## Sus scrofa XP_020934104.1, phosphoglycerate mutase 2 isoform X1

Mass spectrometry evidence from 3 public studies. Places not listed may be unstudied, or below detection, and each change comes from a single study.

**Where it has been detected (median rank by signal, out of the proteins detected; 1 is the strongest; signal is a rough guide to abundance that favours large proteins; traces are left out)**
• skeletal muscle	rank 29 of 1800 (2 studies, 28 to 30)
• triceps brachii muscle	rank 25 of 950 (1 study)
• biceps femoris muscle	rank 25 of 910 (1 study)
• skeletal muscle (upper arm)	rank 45 of 1600 (1 study)
• skeletal muscle (thigh)	rank 49 of 1700 (1 study)
• heart	rank 140 of 1300 (2 studies, 120 to 160)

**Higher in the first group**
• satellite cells isolated from skeletal muscle of 3-day-old pigs and expanded in culture | differentiated vs proliferating, DMD | 2.3x (n=4)

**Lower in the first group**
• skeletal muscle of domestic pigs | DMD exon 52 deletion vs wild type, younger than 1 week | 2.9x (n=4)
• skeletal muscle of domestic pigs | DMD exon 52 deletion vs wild type, 4 months old | 1.6x (n=4)